Title: E9PSI1, Transmembrane 9 superfamily member in Homo sapiens

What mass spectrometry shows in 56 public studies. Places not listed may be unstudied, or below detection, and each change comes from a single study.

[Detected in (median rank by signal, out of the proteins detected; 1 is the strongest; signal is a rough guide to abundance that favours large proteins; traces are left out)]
- SEM cells | no. 1400 of 8100 (1 study)
- GSC456 glioblastoma stem cells | no. 1400 of 7000 (1 study)
- SW1463 cells | no. 1700 of 8600 (1 study)
- SD-1 cells | no. 1500 of 5700 (1 study)
- OCI-AML5 cells | no. 1600 of 5900 (1 study)
- pancreatic tumor | no. 1800 of 7600 (1 study)
- OCI-AML2 cells | no. 1600 of 6100 (1 study)
- T-ALL cells | no. 1800 of 7500 (1 study)
- Mono-Mac-6 cells | no. 1800 of 6000 (1 study)
- Caki-1 cells | no. 1100 of 2200 (1 study)
- olfactory neuroepithelial cells | no. 1300 of 2900 (1 study)
- occipital artery | no. 1700 of 4200 (1 study)
- Mast97 cells | no. 2400 of 8700 (1 study)
- SCC13 cells | no. 1700 of 4400 (1 study)
- RS4;11 cells | no. 2000 of 5800 (1 study)
- OCI-AML3 cells | no. 2000 of 6000 (1 study)
- MM6 cells | no. 2000 of 5900 (1 study)
- PL-21 cells | no. 2000 of 5700 (1 study)
- IMR-90 cells | no. 2300 of 7500 (1 study)
- MOLM-13 cells | no. 2100 of 5800 (1 study)
- SIG-M5 cells | no. 2100 of 5800 (1 study)
- ML-2 cells | no. 2100 of 5800 (1 study)
- EOL-1 cells | no. 2200 of 5900 (1 study)
- ovarian tumor | no. 2400 of 7300 (1 study)
- KG-1a cells | no. 2200 of 6000 (1 study)
- pancreatic islets | no. 2000 of 4700 (1 study)
- HCT116 cells | no. 2400 of 6700 (6 studies, 1100 to 3400)
- NB4 cells | no. 2300 of 6000 (1 study)
- KG-1 cells | no. 2300 of 6000 (1 study)
- MAST109 cells | no. 2800 of 8700 (1 study)
- temporal artery | no. 2000 of 4200 (1 study)
- KCNR cells | no. 2900 of 8700 (1 study)
- Ramos cells | no. 2600 of 6700 (2 studies, 2200 to 2900)
- PSN1 cells | no. 3000 of 8900 (1 study)
- BT-549 cells | no. 2200 of 4800 (1 study)
- liver | no. 2500 of 5900 (2 studies, 1900 to 3100)
- hepatocytes | no. 2300 of 5200 (1 study)
- HL-60 cells | no. 2500 of 5700 (1 study)
- T47D cells | no. 2100 of 4300 (2 studies, 1700 to 2500)
- Kasumi-1 cells | no. 2500 of 5900 (1 study)
- MEL202 R625G-DEG cells | no. 2900 of 7900 (1 study)
- PLB-985 cells | no. 2600 of 5900 (1 study)
- SK-BR-3 cells | no. 1900 of 3200 (1 study)
- iPSC-derived cardiomyocytes | no. 3200 of 8800 (2 studies, 2400 to 3900)
- iPSC-derived astrocytes (Homo sapiens with JC polyomavirus) | no. 3000 of 7600 (1 study)
- HCC1937 cells | no. 2200 of 4100 (1 study)
- ME-1 cells | no. 2600 of 5800 (1 study)
- UT-7 cells | no. 2700 of 5900 (1 study)
- neutrophils | no. 2500 of 5000 (1 study)
- dermal fibroblasts | no. 2400 of 4500 (2 studies, 2200 to 2600)
- skin fibroblasts | no. 2900 of 6500 (2 studies, 2200 to 3500)
- U-937 cells | no. 2700 of 5800 (1 study)
- HEL92.1.7 cells | no. 2800 of 5800 (1 study)
- osteoblasts | no. 3100 of 7100 (1 study)
- bone marrow mesenchymal stem cells | no. 3300 of 7100 (1 study)
- K029A cells | no. 3200 of 6600 (1 study)
- A375R cells | no. 3000 of 5600 (1 study)
- SET-2 cells | no. 3100 of 5900 (1 study)
- A375 cells | no. 3200 of 5900 (2 studies, 2800 to 3600)
- acute myeloid leukemia cells | no. 2800 of 4300 (1 study)
- Hs 578T cells | no. 3200 of 5500 (1 study)
- thoracic aorta | no. 3600 of 6800 (1 study)
- giant cell tumor of bone cells | no. 3800 of 7000 (1 study)
- SKM-1 cells | no. 3600 of 6000 (1 study)
- cortical organoids | no. 3800 of 6100 (1 study)
- MDA-MB-231 cells | no. 3400 of 4900 (2 studies, 2900 to 3900)
- iPSC-derived dopaminergic neurons | no. 4800 of 8800 (1 study)
- osteosarcoma cells | no. 4400 of 7100 (1 study)

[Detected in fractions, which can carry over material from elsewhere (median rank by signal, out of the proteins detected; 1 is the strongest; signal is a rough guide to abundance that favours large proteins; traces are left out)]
- HEK293T cells, extracellular vesicles | no. 630 of 4200 (1 study)
- IMR-90 cells, soluble fraction | no. 2000 of 7100 (1 study)

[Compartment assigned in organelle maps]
- Golgi apparatus | iNeurons

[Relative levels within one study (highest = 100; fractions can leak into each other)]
- MM1 cells 100, SD-1 cells 84, OCI-AML5 cells 75, OCI-AML2 cells 73, down to SKM-1 cells 17
- SK-N-AS cells 100, CAL-33 cells 75, Jurkat cells 48, HEK293T cells 45

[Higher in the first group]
- human HEK293T cells | chronic heat stress 39 °C for 4 days vs 37 °C, wild type | 1.5-fold (n=3)
- human HEK293T cells | chronic heat stress 39 °C for 4 days vs 37 °C, Hsp90α knockout | 1.8-fold (n=3)
- human HEK293T cells | chronic heat stress 39 °C for 4 days vs 37 °C, Hsp90β knockout | 1.6-fold (n=3)
- human HEK293T cells | MARCHF6 knockout vs non-targeting control | 1.8-fold (n=3)
- monocyte-derived mature dendritic cells generated in culture from human blood | HSV-2 infection (16 h) vs mock infection | quantified only in HSV-2 16 h (n=3)
- human SH-SY5Y neuroblastoma cells | retinoic acid in 10% FBS for 6 days vs undifferentiated | 1.6-fold (n=3)
- human SH-SY5Y neuroblastoma cells | retinoic acid in 3% FBS for 6 days vs undifferentiated | 1.5-fold (n=3)

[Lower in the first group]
- human KOLF2.1J iPSCs differentiated into neurons in culture | day 21 of neuronal differentiation vs undifferentiated iPSCs | 1.5-fold (n=5)
- human KOLF2.1J iPSCs differentiated into neurons in culture | day 28 of neuronal differentiation vs undifferentiated iPSCs | 1.5-fold (n=5)

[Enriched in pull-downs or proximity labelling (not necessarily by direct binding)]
- anti-myc pull-downs from human HEK293T cells | EMC1-myc (Bpa variants) pull-down vs empty vector control | quantified only in EMC1-myc Bpa (n=4)

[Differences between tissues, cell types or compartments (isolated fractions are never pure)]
- Homo sapiens | cultured fibroblasts vs cultured keratinocytes | 2.1-fold lower (n=5)
- Homo sapiens HEK293F cells | nuclear fraction vs cytoplasmic fraction | 1.6-fold lower (n=4)